# Plasmodium berghei PBANKA_0702800 – Protein disulfide-isomerase

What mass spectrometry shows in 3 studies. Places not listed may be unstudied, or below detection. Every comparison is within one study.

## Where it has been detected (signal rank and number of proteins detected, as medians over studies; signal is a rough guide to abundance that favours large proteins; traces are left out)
  schizonts  no. 3 of 1800 (1 study)
  zygotes  no. 8 of 1200 (1 study)
  salivary gland (Anopheles gambiae with Plasmodium berghei)  no. 730 of 3000 (1 study)